**A0A5F9CLN2 Aldedh domain-containing protein in Oryctolagus cuniculus**

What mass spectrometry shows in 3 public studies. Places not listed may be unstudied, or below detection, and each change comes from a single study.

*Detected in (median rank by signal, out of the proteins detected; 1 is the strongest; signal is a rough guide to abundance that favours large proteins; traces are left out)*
liver — #76 of 1100 (1 study)
liver (Oryctolagus cuniculus with Rabbit haemorrhagic disease virus) — #81 of 1200 (1 study)
heart left ventricle — #850 of 4300 (1 study)

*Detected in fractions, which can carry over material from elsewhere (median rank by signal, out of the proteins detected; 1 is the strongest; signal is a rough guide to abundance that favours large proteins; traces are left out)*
brain, extracellular vesicles — #230 of 1600 (1 study)